GLYMA_09G022400 (Peroxidase), Glycine max [A0A0R0I2M6]

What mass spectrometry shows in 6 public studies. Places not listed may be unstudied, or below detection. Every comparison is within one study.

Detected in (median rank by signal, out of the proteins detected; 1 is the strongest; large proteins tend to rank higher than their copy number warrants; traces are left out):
- leaf: rank 180 of 1800 (3 studies, 180 to 480)
- radicle: rank 500 of 3100 (1 study)
- leaf (Glycine max with Tetranychus urticae): rank 410 of 840 (1 study)
- tofu: rank 680 of 1300 (1 study)
- root: rank 1400 of 5500 (1 study)

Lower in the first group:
- flooding (2 days) vs non-flooded, in mutant line — roots including hypocotyl of 4-day-old soybean seedlings, flooding-tolerant mutant line — 2-fold (n=3)